# Oryctolagus cuniculus CARD6, Caspase recruitment domain family member 6

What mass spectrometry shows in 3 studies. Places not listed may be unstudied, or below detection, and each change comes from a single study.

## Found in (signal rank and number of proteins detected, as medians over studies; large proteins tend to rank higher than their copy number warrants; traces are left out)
heart left ventricle [#1200 of 4300 (1 study)]
liver [#680 of 1100 (1 study)]

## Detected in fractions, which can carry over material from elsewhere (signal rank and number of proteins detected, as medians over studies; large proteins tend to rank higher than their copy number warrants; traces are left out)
blood serum, depleted of abundant proteins [#76 of 310 (1 study)]
blood serum, depleted of abundant proteins (Oryctolagus cuniculus with Schistosoma japonicum) [#78 of 280 (1 study)]